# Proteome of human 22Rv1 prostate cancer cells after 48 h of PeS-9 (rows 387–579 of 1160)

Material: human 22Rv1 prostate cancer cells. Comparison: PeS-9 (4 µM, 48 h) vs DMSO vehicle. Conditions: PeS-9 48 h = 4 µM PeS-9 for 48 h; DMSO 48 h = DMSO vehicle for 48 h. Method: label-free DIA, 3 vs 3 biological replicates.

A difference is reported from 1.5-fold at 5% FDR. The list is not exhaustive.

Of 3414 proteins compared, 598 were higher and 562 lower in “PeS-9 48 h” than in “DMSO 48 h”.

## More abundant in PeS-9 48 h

| Gene name | Protein | Factor | Replicates agreeing | q |
| --- | --- | --- | --- | --- |
| YWHAZ | 14-3-3 protein zeta/delta | 1.9-fold | 3/3 | 6e-05 |
| EIF3L | Eukaryotic translation initiation factor 3 subunit L | 1.9-fold | 3/3 | 0.0003 |
| ELOB | Elongin-B | 1.9-fold | 3/3 | 0.001 |
| GFPT1 | Glutamine--fructose-6-phosphate aminotransferase [isomerizing] 1 | 1.9-fold | 3/3 | 7e-05 |
| TCP1 | T-complex protein 1 subunit alpha | 1.9-fold | 3/3 | 6e-05 |
| YWHAB | 14-3-3 protein beta/alpha | 1.9-fold | 3/3 | 0.0003 |
| PIP4K2C | Phosphatidylinositol 5-phosphate 4-kinase type-2 gamma | 1.9-fold | 3/3 | 0.002 |
| CDK2 | Cyclin-dependent kinase 2 | 1.9-fold | 3/3 | 0.002 |
| MAGEA4 | Melanoma-associated antigen 4 | 1.9-fold | 3/3 | 7e-05 |
| RAN | GTP-binding nuclear protein Ran | 1.9-fold | 3/3 | 0.0002 |
| MAGT1 | Dolichyl-diphosphooligosaccharide--protein glycosyltransferase subunit MAGT1 | 1.9-fold | 3/3 | 0.003 |
| SEC61A1 | Protein transport protein Sec61 subunit alpha isoform 1 | 1.9-fold | 3/3 | 0.0008 |
| PPP1CB | Serine/threonine-protein phosphatase PP1-beta catalytic subunit | 1.9-fold | 3/3 | 8e-05 |
| SUGT1 | Protein SGT1 homolog | 1.9-fold | 3/3 | 0.0009 |
| LDHA | L-lactate dehydrogenase A chain | 1.9-fold | 3/3 | 5e-05 |
| RTCA | RNA 3'-terminal phosphate cyclase | 1.9-fold | 3/3 | 0.006 |
| RPL14 | Large ribosomal subunit protein eL14 | 1.9-fold | 3/3 | 5e-05 |
| RAB18 | Ras-related protein Rab-18 | 1.9-fold | 3/3 | 0.0002 |
| ANP32B | Acidic leucine-rich nuclear phosphoprotein 32 family member B | 1.9-fold | 3/3 | 0.0005 |
| ATP5MG | ATP synthase F(0) complex subunit g, mitochondrial | 1.9-fold | 3/3 | 0.002 |
| POFUT1 | GDP-fucose protein O-fucosyltransferase 1 | 1.9-fold | 3/3 | 0.002 |
| SSB | Lupus La protein | 1.9-fold | 3/3 | 0.0003 |
| CCT6A | T-complex protein 1 subunit zeta | 1.9-fold | 3/3 | 0.0002 |
| CFL1 | Cofilin-1 | 1.9-fold | 3/3 | 4e-05 |
| DPM1 | Dolichol-phosphate mannosyltransferase subunit 1 | 1.9-fold | 3/3 | 0.001 |
| PRMT5 | Protein arginine N-methyltransferase 5 | 1.9-fold | 3/3 | 0.0009 |
| CSK | Tyrosine-protein kinase CSK | 1.9-fold | 3/3 | 0.02 |
| RRAS2 | Ras-related protein R-Ras2 | 1.9-fold | 3/3 | 0.006 |
| FAM98B | Protein FAM98B | 1.9-fold | 3/3 | 0.0004 |
| EZR | Ezrin | 1.9-fold | 3/3 | 0.0001 |
| NT5C | 5'(3')-deoxyribonucleotidase, cytosolic type | 1.9-fold | 3/3 | 0.001 |
| LRPAP1 | Alpha-2-macroglobulin receptor-associated protein | 1.9-fold | 3/3 | 0.04 |
| PSMD7 | 26S proteasome non-ATPase regulatory subunit 7 | 1.9-fold | 3/3 | 5e-05 |
| RAB11FIP5 | Rab11 family-interacting protein 5 | 1.9-fold | 3/3 | 0.003 |
| RPL13 | Large ribosomal subunit protein eL13 | 1.9-fold | 3/3 | 8e-05 |
| DNAJA2 | DnaJ homolog subfamily A member 2 | 1.9-fold | 3/3 | 0.0004 |
| PFN1 | Profilin-1 | 1.9-fold | 3/3 | 0.0003 |
| RPL22 | Large ribosomal subunit protein eL22 | 1.9-fold | 3/3 | 6e-05 |
| CALR | Calreticulin | 1.9-fold | 3/3 | 0.0005 |
| CBR1 | Carbonyl reductase [NADPH] 1 | 1.9-fold | 3/3 | 5e-05 |
| GSPT1 | Eukaryotic peptide chain release factor GTP-binding subunit ERF3A | 1.9-fold | 3/3 | 0.0006 |
| PSMB2 | Proteasome subunit beta type-2 | 1.9-fold | 3/3 | 0.0003 |
| PSMC4 | 26S proteasome regulatory subunit 6B | 1.9-fold | 3/3 | 7e-05 |
| SRI | Sorcin | 1.9-fold | 3/3 | 0.0002 |
| SOD2 | Superoxide dismutase [Mn], mitochondrial | 1.9-fold | 3/3 | 0.005 |
| COPE | Coatomer subunit epsilon | 1.8-fold | 3/3 | 0.0001 |
| RPS12 | Small ribosomal subunit protein eS12 | 1.8-fold | 3/3 | 0.0001 |
| EIF3E | Eukaryotic translation initiation factor 3 subunit E | 1.8-fold | 3/3 | 0.0001 |
| NUCKS1 | Nuclear ubiquitous casein and cyclin-dependent kinase substrate 1 | 1.8-fold | 3/3 | 0.0009 |
| ATP6V1G1 | V-type proton ATPase subunit G 1 | 1.8-fold | 3/3 | 0.001 |
| PRDX3 | Thioredoxin-dependent peroxide reductase, mitochondrial | 1.8-fold | 3/3 | 0.001 |
| RPL18A | Large ribosomal subunit protein eL20 | 1.8-fold | 3/3 | 0.001 |
| MRI1 | Methylthioribose-1-phosphate isomerase | 1.8-fold | 3/3 | 0.004 |
| MTAP | S-methyl-5'-thioadenosine phosphorylase | 1.8-fold | 3/3 | 0.0004 |
| RPS11 | Small ribosomal subunit protein uS17 | 1.8-fold | 3/3 | 0.0003 |
| SLC25A4/SLC25A6 | ADP/ATP translocase 1 | 1.8-fold | 3/3 | 0.001 |
| PSMD8 | 26S proteasome non-ATPase regulatory subunit 8 | 1.8-fold | 3/3 | 0.0002 |
| GGACT | Gamma-glutamylaminecyclotransferase | 1.8-fold | 3/3 | 0.01 |
| LSM8 | U6 snRNA-associated Sm-like protein LSm8 | 1.8-fold | 3/3 | 0.02 |
| RPL4 | Large ribosomal subunit protein uL4 | 1.8-fold | 3/3 | 0.0002 |
| PGD | 6-phosphogluconate dehydrogenase, decarboxylating | 1.8-fold | 3/3 | 0.0001 |
| LYPLA2 | Acyl-protein thioesterase 2 | 1.8-fold | 3/3 | 0.0003 |
| PSMC6 | 26S proteasome regulatory subunit 10B | 1.8-fold | 3/3 | 9e-05 |
| IDH1 | Isocitrate dehydrogenase [NADP] cytoplasmic | 1.8-fold | 3/3 | 0.0002 |
| LTA4H | Leukotriene A-4 hydrolase | 1.8-fold | 3/3 | 0.002 |
| PRRC1 | Protein PRRC1 | 1.8-fold | 3/3 | 0.0002 |
| GYS1 | Glycogen [starch] synthase, muscle | 1.8-fold | 3/3 | 0.004 |
| RBM12 | RNA-binding protein 12 | 1.8-fold | 3/3 | 0.0001 |
| PPP1CC/PPP1CA/PPP1CB | Serine/threonine-protein phosphatase PP1-gamma catalytic subunit | 1.8-fold | 3/3 | 0.0003 |
| NAA10 | N-alpha-acetyltransferase 10 | 1.8-fold | 3/3 | 0.001 |
| ARPC5L | Actin-related protein 2/3 complex subunit 5-like protein | 1.8-fold | 3/3 | 0.009 |
| PRPSAP1 | Phosphoribosyl pyrophosphate synthase-associated protein 1 | 1.8-fold | 3/3 | 0.0003 |
| HMGB2 | High mobility group protein B2 | 1.8-fold | 3/3 | 0.003 |
| NUDT1 | Oxidized purine nucleoside triphosphate hydrolase | 1.8-fold | 3/3 | 0.004 |
| PKM | Pyruvate kinase PKM | 1.8-fold | 3/3 | 0.0002 |
| RTN3 | Reticulon-3 | 1.8-fold | 3/3 | 0.01 |
| STRAP | Serine-threonine kinase receptor-associated protein | 1.8-fold | 3/3 | 0.0002 |
| CAPNS1 | Calpain small subunit 1 | 1.8-fold | 3/3 | 0.0007 |
| RPSA | Small ribosomal subunit protein uS2 | 1.8-fold | 3/3 | 6e-05 |
| NTMT1 | N-terminal Xaa-Pro-Lys N-methyltransferase 1 | 1.8-fold | 3/3 | 0.003 |
| STIP1 | Stress-induced-phosphoprotein 1 | 1.8-fold | 3/3 | 0.0002 |
| RUVBL2 | RuvB-like 2 | 1.8-fold | 3/3 | 0.0002 |
| COIL | Coilin | 1.8-fold | 3/3 | 0.04 |
| PSMC5 | 26S proteasome regulatory subunit 8 | 1.8-fold | 3/3 | 0.001 |
| TXNDC17 | Thioredoxin domain-containing protein 17 | 1.8-fold | 3/3 | 0.0005 |
| BZW2 | eIF5-mimic protein 1 | 1.8-fold | 3/3 | 0.0003 |
| GLO1 | Lactoylglutathione lyase | 1.8-fold | 3/3 | 0.0002 |
| CAPZB | F-actin-capping protein subunit beta | 1.8-fold | 3/3 | 0.0002 |
| CTSC | Dipeptidyl peptidase 1 | 1.8-fold | 3/3 | 0.01 |
| HARS1 | Histidine--tRNA ligase, cytoplasmic | 1.8-fold | 3/3 | 0.004 |
| RACK1 | Small ribosomal subunit protein RACK1 | 1.8-fold | 3/3 | 0.002 |
| RPL5 | Large ribosomal subunit protein uL18 | 1.8-fold | 3/3 | 8e-05 |
| CCT2 | T-complex protein 1 subunit beta | 1.8-fold | 3/3 | 0.0001 |
| MAP1S | Microtubule-associated protein 1S | 1.8-fold | 3/3 | 0.004 |
| PDCD6IP | Programmed cell death 6-interacting protein | 1.8-fold | 3/3 | 0.0005 |
| HSPH1 | Heat shock protein 105 kDa | 1.8-fold | 3/3 | 0.0004 |

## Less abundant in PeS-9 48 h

| Symbol | Name | Factor | Replicates agreeing | q |
| --- | --- | --- | --- | --- |
| SUGP2 | SURP and G-patch domain-containing protein 2 | 2.2-fold | 3/3 | 0.001 |
| H2BC5/H2BC26/H2BC14/… | Histone H2B type 1-D | 2.2-fold | 3/3 | 0.0008 |
| POF1B | Protein POF1B | 2.2-fold | 3/3 | 0.0003 |
| NDUFA2 | NADH dehydrogenase [ubiquinone] 1 alpha subcomplex subunit 2 | 2.2-fold | 3/3 | 2e-05 |
| INO80B | INO80 complex subunit B | 2.2-fold | 2/2 | 0.001 |
| SLC38A10 | Solute carrier family 38 member 10 | 2.2-fold | 3/3 | 0.0005 |
| FSAF1 | 40S small subunit processome assembly factor 1 | 2.2-fold | 2/2 | 0.005 |
| MRPL58 | Large ribosomal subunit protein mL62 | 2.2-fold | 3/3 | 8e-05 |
| MRPL19 | Large ribosomal subunit protein bL19m | 2.2-fold | 3/3 | 0.0001 |
| INCENP | Inner centromere protein | 2.2-fold | 2/2 | 0.0005 |
| PATL1 | Protein PAT1 homolog 1 | 2.1-fold | 3/3 | 0.0002 |
| MLH1 | DNA mismatch repair protein Mlh1 | 2.1-fold | 3/3 | 0.009 |
| SGF29 | SAGA-associated factor 29 | 2.1-fold | 2/2 | 0.01 |
| GORAB | RAB6-interacting golgin | 2.1-fold | 3/3 | 0.002 |
| NIPBL | Nipped-B-like protein | 2.1-fold | 3/3 | 0.0003 |
| CHAF1A | Chromatin assembly factor 1 subunit A | 2.1-fold | 3/3 | 0.0001 |
| USP36 | Ubiquitin carboxyl-terminal hydrolase 36 | 2.1-fold | 3/3 | 0.01 |
| FASTKD5 | FAST kinase domain-containing protein 5, mitochondrial | 2.1-fold | 3/3 | 7e-05 |
| NFXL1 | NF-X1-type zinc finger protein NFXL1 | 2.1-fold | 3/3 | 0.0005 |
| MRPS34 | Small ribosomal subunit protein mS34 | 2.1-fold | 3/3 | 5e-05 |
| SNAP29 | Synaptosomal-associated protein 29 | 2.1-fold | 3/3 | 0.0003 |
| MFF | Mitochondrial fission factor | 2.1-fold | 3/3 | 0.0002 |
| CHTF18 | Chromosome transmission fidelity protein 18 homolog | 2.1-fold | 3/3 | 0.002 |
| TPX2 | Targeting protein for Xklp2 | 2.1-fold | 3/3 | 0.0002 |
| MAX | Protein max | 2.1-fold | 3/3 | 0.002 |
| MCCC1 | Methylcrotonoyl-CoA carboxylase subunit alpha, mitochondrial | 2.1-fold | 3/3 | 8e-05 |
| EPHB4 | Ephrin type-B receptor 4 | 2.1-fold | 3/3 | 0.0002 |
| CD151 | CD151 antigen | 2.1-fold | 3/3 | 0.0003 |
| SCML2 | Sex comb on midleg-like protein 2 | 2.1-fold | 3/3 | 0.0003 |
| ATPAF1 | ATP synthase mitochondrial F1 complex assembly factor 1 | 2.1-fold | 3/3 | 5e-05 |
| ALDH1L2 | Mitochondrial 10-formyltetrahydrofolate dehydrogenase | 2.1-fold | 2/2 | 0.0006 |
| COBL | Protein cordon-bleu | 2.1-fold | 3/3 | 0.001 |
| CD320 | CD320 antigen | 2.1-fold | 3/3 | 0.0002 |
| COA7 | Cytochrome c oxidase assembly factor 7 | 2.1-fold | 2/2 | 0.007 |
| RAD18 | E3 ubiquitin-protein ligase RAD18 | 2.1-fold | 3/3 | 0.003 |
| AKR7A3/AKR7L | Aldo-keto reductase family 7 member A3 | 2.1-fold | 2/2 | 0.02 |
| WIPF2 | WAS/WASL-interacting protein family member 2 | 2.1-fold | 3/3 | 0.001 |
| DHTKD1 | 2-oxoadipate dehydrogenase complex component E1 | 2.1-fold | 3/3 | 0.001 |
| ECHDC2 | Enoyl-CoA hydratase domain-containing protein 2, mitochondrial | 2.1-fold | 3/3 | 0.0002 |
| ETV6 | Transcription factor ETV6 | 2.1-fold | 3/3 | 0.0005 |
| PCCB | Propionyl-CoA carboxylase beta chain, mitochondrial | 2.1-fold | 3/3 | 0.0001 |
| CTSL | Procathepsin L | 2.1-fold | 3/3 | 0.008 |
| COX6B1 | Cytochrome c oxidase subunit 6B1 | 2.1-fold | 3/3 | 4e-05 |
| TRIM59 | Tripartite motif-containing protein 59 | 2.1-fold | 3/3 | 0.001 |
| TIMP1 | Metalloproteinase inhibitor 1 | 2-fold | 3/3 | 0.001 |
| POLRMT | DNA-directed RNA polymerase, mitochondrial | 2-fold | 3/3 | 0.0002 |
| ALDH6A1 | Methylmalonate-semialdehyde/malonate-semialdehyde dehydrogenase [acylating], mitochondrial | 2-fold | 3/3 | 5e-05 |
| CDKN2AIPNL | CDKN2AIP N-terminal-like protein | 2-fold | 3/3 | 0.0003 |
| PKP3 | Plakophilin-3 | 2-fold | 3/3 | 3e-05 |
| MRPL53 | Large ribosomal subunit protein mL53 | 2-fold | 3/3 | 8e-05 |
| INPPL1 | Phosphatidylinositol 3,4,5-trisphosphate 5-phosphatase 2 | 2-fold | 3/3 | 0.004 |
| NHSL1 | NHS-like protein 1 | 2-fold | 2/2 | 0.006 |
| MRPL17 | Large ribosomal subunit protein bL17m | 2-fold | 3/3 | 0.0001 |
| TST | Thiosulfate sulfurtransferase | 2-fold | 3/3 | 0.0002 |
| PHF3 | PHD finger protein 3 | 2-fold | 3/3 | 0.0002 |
| UNG | Uracil-DNA glycosylase | 2-fold | 3/3 | 0.0002 |
| RREB1 | Ras-responsive element-binding protein 1 | 2-fold | 3/3 | 0.0005 |
| COQ3 | Ubiquinone biosynthesis O-methyltransferase, mitochondrial | 2-fold | 3/3 | 0.0003 |
| PRR36 | Proline-rich protein 36 | 2-fold | 3/3 | 0.0005 |
| KRI1 | Protein KRI1 homolog | 2-fold | 3/3 | 8e-05 |
| GATAD2B | Transcriptional repressor p66-beta | 2-fold | 3/3 | 6e-05 |
| ZMAT2 | Zinc finger matrin-type protein 2 | 2-fold | 3/3 | 0.001 |
| KIAA0319L | Dyslexia-associated protein KIAA0319-like protein | 2-fold | 3/3 | 0.03 |
| MRPS23 | Small ribosomal subunit protein mS23 | 2-fold | 3/3 | 0.0001 |
| TIPIN | TIMELESS-interacting protein | 2-fold | 3/3 | 0.002 |
| ZC3H14 | Zinc finger CCCH domain-containing protein 14 | 2-fold | 3/3 | 0.0003 |
| CCDC43 | Coiled-coil domain-containing protein 43 | 2-fold | 3/3 | 0.002 |
| EMSY | BRCA2-interacting transcriptional repressor EMSY | 2-fold | 2/2 | 0.004 |
| NLN | Neurolysin, mitochondrial | 2-fold | 3/3 | 0.002 |
| NCOR1 | Nuclear receptor corepressor 1 | 2-fold | 3/3 | 0.0002 |
| CBLL1 | E3 ubiquitin-protein ligase Hakai | 2-fold | 3/3 | 0.0002 |
| C1orf174 | UPF0688 protein C1orf174 | 2-fold | 2/2 | 0.01 |
| NUP62 | Nuclear pore glycoprotein p62 | 2-fold | 3/3 | 0.002 |
| TRUB1 | Pseudouridylate synthase TRUB1 | 2-fold | 3/3 | 0.0001 |
| TSTD1 | Thiosulfate:glutathione sulfurtransferase | 2-fold | 3/3 | 8e-05 |
| EP400 | E1A-binding protein p400 | 2-fold | 3/3 | 0.0006 |
| EHMT1 | Histone-lysine N-methyltransferase EHMT1 | 2-fold | 3/3 | 0.0002 |
| PHC3 | Polyhomeotic-like protein 3 | 2-fold | 3/3 | 0.0003 |
| ZNF512B | Zinc finger protein 512B | 2-fold | 3/3 | 0.003 |
| MRPL49 | Large ribosomal subunit protein mL49 | 2-fold | 3/3 | 5e-05 |
| CPD | Carboxypeptidase D | 2-fold | 3/3 | 0.01 |
| ATF7 | Cyclic AMP-dependent transcription factor ATF-7 | 2-fold | 3/3 | 0.0007 |
| ARVCF | Splicing regulator ARVCF | 1.9-fold | 3/3 | 0.002 |
| NOLC1 | Nucleolar and coiled-body phosphoprotein 1 | 1.9-fold | 3/3 | 0.0001 |
| SUDS3 | Sin3 histone deacetylase corepressor complex component SDS3 | 1.9-fold | 2/2 | 0.002 |
| AZGP1 | Zinc-alpha-2-glycoprotein | 1.9-fold | 2/2 | 0.002 |
| WBP4 | WW domain-binding protein 4 | 1.9-fold | 3/3 | 0.001 |
| CAMSAP3 | Calmodulin-regulated spectrin-associated protein 3 | 1.9-fold | 3/3 | 0.001 |
| TOP2A | DNA topoisomerase 2-alpha | 1.9-fold | 3/3 | 0.0001 |
| LAGE3 | EKC/KEOPS complex subunit LAGE3 | 1.9-fold | 3/3 | 0.003 |
| PC | Pyruvate carboxylase, mitochondrial | 1.9-fold | 3/3 | 9e-05 |
| BCKDHA | 2-oxoisovalerate dehydrogenase subunit alpha, mitochondrial | 1.9-fold | 3/3 | 7e-05 |
| DNMT1 | DNA (cytosine-5)-methyltransferase 1 | 1.9-fold | 3/3 | 0.0002 |
| ORC2 | Origin recognition complex subunit 2 | 1.9-fold | 3/3 | 0.008 |
| YARS2 | Tyrosine--tRNA ligase, mitochondrial | 1.9-fold | 3/3 | 0.003 |
| FAM136A | Protein FAM136A | 1.9-fold | 3/3 | 0.0003 |
| MAVS | Mitochondrial antiviral-signaling protein | 1.9-fold | 3/3 | 0.003 |